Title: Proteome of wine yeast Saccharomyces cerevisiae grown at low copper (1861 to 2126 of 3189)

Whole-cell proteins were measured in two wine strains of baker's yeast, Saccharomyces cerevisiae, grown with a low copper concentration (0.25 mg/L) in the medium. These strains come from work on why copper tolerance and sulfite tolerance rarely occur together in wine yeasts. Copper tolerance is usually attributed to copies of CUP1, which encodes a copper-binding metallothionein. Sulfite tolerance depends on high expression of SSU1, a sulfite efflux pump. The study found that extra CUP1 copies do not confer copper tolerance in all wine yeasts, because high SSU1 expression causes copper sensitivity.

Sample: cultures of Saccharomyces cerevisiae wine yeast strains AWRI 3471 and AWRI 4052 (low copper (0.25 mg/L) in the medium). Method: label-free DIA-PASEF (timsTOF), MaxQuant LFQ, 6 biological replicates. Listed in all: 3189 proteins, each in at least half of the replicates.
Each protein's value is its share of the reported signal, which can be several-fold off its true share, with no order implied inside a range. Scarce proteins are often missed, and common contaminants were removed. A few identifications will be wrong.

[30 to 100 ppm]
symbol	protein_id	name
AAD4/AAD10	Q07747	Probable aryl-alcohol dehydrogenase AAD4
ALB1	P47019	Ribosome biogenesis protein ALB1
APL6	P46682	AP-3 complex subunit beta
APM1	Q00776	AP-1 complex subunit mu-1-I
APN1	P22936	Apurinic-apyrimidinic endonuclease 1
ASP1	P38986	L-asparaginase 1
ATG8	P38182	Autophagy-related protein 8
BAT2	P47176	Branched-chain-amino-acid aminotransferase, cytosolic
CAB2	P40506	Phosphopantothenate--cysteine ligase CAB2
CBF1	P17106	Centromere-binding protein 1
CDC34	P14682	Ubiquitin-conjugating enzyme E2-34 kDa
CDC8	P00572	Thymidylate kinase
CEX1	Q12453	Cytoplasmic export protein 1
COA6	Q3E846	Cytochrome c oxidase assembly factor 6
CPR7	P47103	Peptidyl-prolyl cis-trans isomerase CYP7
DAN4	P47179	Cell wall protein DAN4
DIS3	Q08162	Exosome complex exonuclease DIS3
DOT5	P40553	Peroxiredoxin DOT5
DPB2	P24482	DNA polymerase epsilon subunit B
EAF1	Q06337	Chromatin modification-related protein EAF1
EFM5	P53200	Protein-lysine N-methyltransferase EFM5
EFM6	P53970	Protein-lysine N-methyltransferase EFM6
ERG24	P32462	Delta(14)-sterol reductase ERG24
EXO84	P38261	Exocyst complex component EXO84
FAD1	P38913	Flavin adenine dinucleotide synthase
FCP1	Q03254	RNA polymerase II subunit A C-terminal domain phosphatase
FMN1	Q03778	Riboflavin kinase
FOL3	Q12676	Dihydrofolate synthetase
FSH3	Q99369	Family of serine hydrolases 3
FUS3	P16892	Mitogen-activated protein kinase FUS3
GCD6	P32501	Translation initiation factor eIF2B subunit epsilon
GDB1	Q06625	Glycogen debranching enzyme
GNA1	P43577	Glucosamine 6-phosphate N-acetyltransferase
GRX8	Q05926	Glutaredoxin-8
GTT3	P39996	Glutathione transferase 3
HEM4	P06174	Uroporphyrinogen-III synthase
HIS2	P38635	Histidinol-phosphatase
HPM1	P40481	Histidine protein methyltransferase 1
HPR1	P17629	THO complex subunit HPR1
IDP3	P53982	Isocitrate dehydrogenase [NADP]
IMG2	P25642	Large ribosomal subunit protein mL49
INP53	Q12271	Polyphosphatidylinositol phosphatase INP53
IST2	P38250	Increased sodium tolerance protein 2
ISW1	P38144	ISWI chromatin-remodeling complex ATPase ISW1
JIP5	Q06214	WD repeat-containing protein JIP5
KEL2	P50090	Kelch repeat-containing protein 2
LCB2	P40970	Serine palmitoyltransferase 2
LCP5	P40079	U3 small nucleolar ribonucleoprotein protein LCP5
LRO1	P40345	Phospholipid:diacylglycerol acyltransferase
LSG1	P53145	Large subunit GTPase 1
MBP1	P39678	Transcription factor MBP1
MDG1	P53885	Signal transduction protein MDG1
MET12	P46151	Methylenetetrahydrofolate reductase 1
MEU1	Q07938	S-methyl-5'-thioadenosine phosphorylase
MIC10	Q96VH5	MICOS complex subunit MIC10
MRH4	P53166	ATP-dependent RNA helicase MRH4, mitochondrial
MRI1	Q06489	Methylthioribose-1-phosphate isomerase
MRP21	P38175	Small ribosomal subunit protein bS21m
MRPL25	P23369	Large ribosomal subunit protein mL59
MRPL33	P20084	Large ribosomal subunit protein uL30m
MRPL49	P40858	Large ribosomal subunit protein bL21m
MRPL50	P53724	Large ribosomal subunit protein bL9m
MRPS8	Q03799	Small ribosomal subunit protein uS8m
MSP1	P28737	Outer mitochondrial transmembrane helix translocase
MYO5	Q04439	Myosin-5
NCA3	P46955	Beta-glucosidase-like protein NCA3, mitochondrial
NGG1	P32494	SAGA complex subunit NGG1
NHP10	Q03435	Non-histone protein 10
NOG2	P53742	Nucleolar GTP-binding protein 2
NOP12	Q08208	Nucleolar protein 12
NOP4	P37838	Nucleolar protein 4
NOP53	Q12080	Ribosome biogenesis protein NOP53
NSA1	P53136	Ribosome biogenesis protein NSA1
NUP145	P49687	Nucleoporin NUP145
PDR17	P53844	Phosphatidylinositol transfer protein PDR17
PDR5	P33302	Pleiotropic ABC efflux transporter of multiple drugs
PHA2	P32452	Probable prephenate dehydratase
PMA2	P19657	Plasma membrane ATPase 2
POR2	P40478	Non-selective voltage-gated ion channel 2
PPZ2	P33329	Serine/threonine-protein phosphatase PP-Z2
RAD27	P26793	Flap endonuclease 1
RBG1	P39729	Ribosome-interacting GTPase 1
RCO1	Q04779	Transcriptional regulatory protein RCO1
RET3	P53600	Coatomer subunit zeta
RIB4	P50861	6,7-dimethyl-8-ribityllumazine synthase
RIP1	P08067	Cytochrome b-c1 complex subunit Rieske, mitochondrial
RPA43	P46669	DNA-directed RNA polymerase I subunit RPA43
RPC34	P32910	DNA-directed RNA polymerase III subunit RPC6
RPN3	P40016	26S proteasome regulatory subunit RPN3
RRD2	Q12461	Serine/threonine-protein phosphatase 2A activator 2
RRP12	Q12754	Ribosomal RNA-processing protein 12
RSM18	P40033	Small ribosomal subunit protein bS18m
RSN1	Q03516	Uncharacterized protein RSN1
RSR1	P13856	Ras-related protein RSR1
RXT2	P38255	Transcriptional regulatory protein RXT2
SAN1	P22470	Protein SAN1
SAP155	P43612	SIT4-associating protein SAP155
SCO1	P23833	Protein SCO1, mitochondrial
SEA4	P38164	SEH-associated protein 4
SEH1	P53011	Nucleoporin SEH1
SIN3	P22579	Transcriptional regulatory protein SIN3
SKI3	P17883	Superkiller protein 3
SMD1	Q02260	Small nuclear ribonucleoprotein Sm D1
SPT15	P13393	TATA-box-binding protein
SRN2	Q99176	Protein SRN2
SSU1	P41930	Sulfite efflux pump SSU1
STE13	P33894	Dipeptidyl aminopeptidase A
STE50	P25344	Protein STE50
SXM1	Q04175	Importin beta SMX1
TAN1	P53072	tRNA acetyltransferase TAN1
TCO89	Q08921	Target of rapamycin complex 1 subunit TCO89
TIR1	P10863	Cold shock-induced protein TIR1
TMA16	Q08687	Translation machinery-associated protein 16
TMN2	Q04562	Transmembrane 9 superfamily member 2
TPT1	Q12272	tRNA 2'-phosphotransferase
TRM44	Q02648	tRNA (uracil-O(2)-)-methyltransferase
TRP1	P00912	N-(5'-phosphoribosyl)anthranilate isomerase
UBP2	Q01476	Ubiquitin carboxyl-terminal hydrolase 2
UBR1	P19812	E3 ubiquitin-protein ligase UBR1
UIP4	Q08926	ULP1-interacting protein 4
UPF3	P48412	Nonsense-mediated mRNA decay protein 3
UTP14	Q04500	U3 small nucleolar RNA-associated protein 14
UTP15	Q04305	U3 small nucleolar RNA-associated protein 15
UTP21	Q06078	U3 small nucleolar RNA-associated protein 21
UTP8	P53276	U3 small nucleolar RNA-associated protein 8
VHS3	Q08438	Phosphopantothenoylcysteine decarboxylase subunit VHS3
VIP1	Q06685	Inositol hexakisphosphate and diphosphoinositol-pentakisphosphate kinase
VPS64	Q03944	Vacuolar protein sorting-associated protein 64
VTA1	Q06263	Vacuolar protein sorting-associated protein VTA1
WTM2	Q12206	Transcriptional modulator WTM2
YAK1	P14680	Dual specificity protein kinase YAK1
YCF1	P39109	Metal resistance protein YCF1
YCR016W	P25617	Uncharacterized protein YCR016W
YET1	P35723	Endoplasmic reticulum transmembrane protein 1
YFH1	Q07540	Frataxin homolog, mitochondrial
YGK1	P53144	5'-deoxynucleotidase YGK1
YGR164W	P53291	Uncharacterized protein YGR164W
YHR122W	P38829	MIP18 family protein YHR122W
YIL108W	P40483	Putative zinc metalloproteinase YIL108W
YJR142W	P47173	Uncharacterized protein YJR142W
YKL069W	P36088	Free methionine-R-sulfoxide reductase
YOR283W	Q12040	Broad-specificity phosphatase YOR283W

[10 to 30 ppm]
gene	protein_id	description
ADD37	Q03233	Alpha1-proteinase inhibitor-degradation deficient protein 37
ADD66	P36040	Proteasome assembly chaperone 2
AIM18	P38884	Altered inheritance of mitochondria protein 18, mitochondrial
AIM36	Q03798	Altered inheritance of mitochondria protein 36, mitochondrial
AIM46	P38885	Altered inheritance of mitochondria protein 46, mitochondrial
AKR1	P39010	Palmitoyltransferase AKR1
AMA1	P50082	Meiosis-specific APC/C activator protein AMA1
APD1	P38281	Actin patches distal protein 1
APE4	P38821	Aspartyl aminopeptidase 4
ATG21	Q02887	Autophagy-related protein 21
ATP20	Q12233	ATP synthase subunit g, mitochondrial
ATP25	Q03153	ATPase synthesis protein 25, mitochondrial
AYR1	P40471	NADPH-dependent 1-acyldihydroxyacetone phosphate reductase
BIK1	P11709	Nuclear fusion protein BIK1
BIO2	P32451	Biotin synthase, mitochondrial
BNR1	P40450	BNI1-related protein 1
CAB3	P36076	Coenzyme A biosynthesis protein 3
CAF16	P43569	CCR4-associated factor 16
COG3	P40094	Conserved oligomeric Golgi complex subunit 3
COX11	P19516	Cytochrome c oxidase assembly protein COX11, mitochondrial
CSC1	Q06538	Calcium permeable stress-gated cation channel 1
CWH41	P53008	Mannosyl-oligosaccharide glucosidase
CWH43	P25618	Protein CWH43
CYR1	P08678	Adenylate cyclase
DFG5	Q05031	Mannan endo-1,6-alpha-mannosidase DFG5
DGK1	Q12382	CTP-dependent diacylglycerol kinase 1
DGR2	P32330	2-deoxy-glucose resistant protein 2
DID4	P36108	DOA4-independent degradation protein 4
DIP2	Q12220	U3 small nucleolar RNA-associated protein 12
DRS1	P32892	ATP-dependent RNA helicase DRS1
DUG2	P38149	Probable di- and tripeptidase DUG2
DUO1	P53168	DASH complex subunit DUO1
ELO3	P40319	Fatty acid elongase 3
EMI1	Q04406	Early meiotic induction protein 1
ERC1	P38767	Ethionine resistance-conferring protein 1
FIP1	P45976	Pre-mRNA polyadenylation factor FIP1
GCD7	P32502	Translation initiation factor eIF2B subunit beta
GIS4	Q04233	Protein GIS4
GTS1	P40956	Protein GTS1
HAS1	Q03532	ATP-dependent RNA helicase HAS1
HDA3	Q06623	HDA1 complex subunit 3
HMG2	P12684	3-hydroxy-3-methylglutaryl-coenzyme A reductase 2
HMT1	P38074	Protein arginine N-methyltransferase 1
HOS3	Q02959	Histone deacetylase HOS3
IML2	P47031	Inclusion body clearance protein IML2
INO80	P53115	Chromatin-remodeling ATPase INO80
KRR1	P25586	KRR1 small subunit processome component
KTI12	P34253	Protein KTI12
LDO45	P40218	Lipid droplet organization protein LDO45
MAD1	P40957	Spindle assembly checkpoint component MAD1
MAK16	P10962	Protein MAK16
MCD4	P36051	GPI ethanolamine phosphate transferase 1
MET8	P15807	Siroheme biosynthesis protein MET8
MHF2	Q3E829	Inner kinetochore subunit MHF2
MLP2	P40457	Protein MLP2
MNR2	P35724	Manganese resistance protein MNR2
MRPL10	P36520	Large ribosomal subunit protein uL15m
MRPL38	P35996	Large ribosomal subunit protein uL14m
MRPL44	P19956	Large ribosomal subunit protein mL53
MRPS12	P53732	Small ribosomal subunit protein uS12m
MRPS18	P42847	Small ribosomal subunit protein uS11m
MUK1	Q02866	Protein MUK1
MZM1	Q03429	Mitochondrial zinc maintenance protein 1, mitochondrial
NGL2	Q03264	RNA exonuclease NGL2
NMA111	P53920	Pro-apoptotic serine protease NMA111
NNR2	P36059	ATP-dependent (S)-NAD(P)H-hydrate dehydratase
NOP9	P47077	Nucleolar protein 9
NUC1	P08466	Mitochondrial nuclease
NUP1	P20676	Nucleoporin NUP1
NUP82	P40368	Nucleoporin NUP82
OCA4	P25366	Protein OCA4
ODC2	Q99297	Mitochondrial 2-oxodicarboxylate carrier 2
OPI10	Q08202	Protein OPI10
PAP1	P29468	Poly(A) polymerase
PDR15	Q04182	ATP-dependent permease PDR15
PIG2	P40187	GSY2-interacting protein PIG2
PMT3	P47190	Dolichyl-phosphate-mannose--protein mannosyltransferase 3
PMT4	P46971	Dolichyl-phosphate-mannose--protein mannosyltransferase 4
PRY1	P47032	Protein PRY1
PSD1	P39006	Phosphatidylserine decarboxylase proenzyme 1, mitochondrial
PUF3	Q07807	mRNA-binding protein PUF3
PUF6	Q04373	Pumilio homology domain family member 6
RAS1	P01119	Ras-like protein 1
RET1	P22276	DNA-directed RNA polymerase III subunit RPC2
RGI1	P40043	Respiratory growth induced protein 1
RIB1	P38066	GTP cyclohydrolase-2
RQC1	Q05468	Ribosome quality control complex subunit 1
RRP46	P53256	Exosome complex component RRP46
RSC3	Q06639	Chromatin structure-remodeling complex protein RSC3
RTF1	P53064	RNA polymerase-associated protein RTF1
RTT106	P40161	Histone chaperone RTT106
SAP30	P38429	Transcriptional regulatory protein SAP30
SCH9	P11792	Serine/threonine-protein kinase SCH9
SDH2	P21801	Succinate dehydrogenase [ubiquinone] iron-sulfur subunit, mitochondrial
SDH5	Q08230	Succinate dehydrogenase assembly factor 2, mitochondrial
SEC62	P21825	Translocation protein SEC62
SEC9	P40357	Protein transport protein SEC9
SET2	P46995	Histone-lysine N-methyltransferase, H3 lysine-36 specific
SOF1	P33750	Protein SOF1
SPC29	P33419	Spindle pole component 29
SSH1	P38353	Sec sixty-one protein homolog
STE12	P13574	Protein STE12
STE20	Q03497	Serine/threonine-protein kinase STE20
SUM1	P46676	Suppressor of mar1-1 protein
SUS1	Q6WNK7	SAGA complex subunit SUS1
TAH11	P47112	Cell division cycle protein CDT1
TMA108	P40462	Protein TMA108
TRS33	Q99394	Trafficking protein particle complex subunit 33
TRX3	P25372	Thioredoxin-3, mitochondrial
UBA2	P52488	Ubiquitin-activating enzyme E1-like
USE1	P53146	Protein transport protein USE1
UTP4	Q06679	U3 small nucleolar RNA-associated protein 4
VMS1	Q04311	tRNA endonuclease VMS1
VPS17	P32913	Vacuolar protein sorting-associated protein 17
VTS1	Q08831	RNA-binding protein VTS1
YDR262W	Q12331	FAS1 domain-containing protein YDR262W
YGR017W	P53210	Uncharacterized protein YGR017W
YGR210C	P42942	Uncharacterized GTP-binding protein YGR210C
YLR407W	Q06070	Uncharacterized protein YLR407W
YML079W	Q03629	Uncharacterized protein YML079W
YML6	P51998	Large ribosomal subunit protein uL4m
YMR074C	Q04773	Uncharacterized protein YMR074C
YOR296W	Q08748	Uncharacterized protein YOR296W
YTA12	P40341	Mitochondrial inner membrane m-AAA protease component YTA12